Glutaminyl-peptide cyclotransferase (Qpct), Rattus norvegicus

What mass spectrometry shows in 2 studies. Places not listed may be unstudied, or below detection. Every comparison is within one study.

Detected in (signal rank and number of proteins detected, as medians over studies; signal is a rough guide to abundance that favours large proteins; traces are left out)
  INS-1E cells | #5000 of 10000 (1 study)
  neurointermediate lobe of pituitary | #4200 of 7000 (1 study)

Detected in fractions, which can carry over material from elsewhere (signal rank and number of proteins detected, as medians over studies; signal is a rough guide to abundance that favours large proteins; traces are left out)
  INS-1E cells, nucleus | #2700 of 9300 (1 study)

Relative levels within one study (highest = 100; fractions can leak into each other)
  fractions of INS-1E cells: nucleus 100, membranes 44, whole 35, cytoplasm 8

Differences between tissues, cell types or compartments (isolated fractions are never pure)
  cytoplasm vs total lysate, in Rattus norvegicus INS-1E cells: 5.6-fold lower (n=3)
  nucleus vs total lysate, in Rattus norvegicus INS-1E cells: 2.7-fold higher (n=3)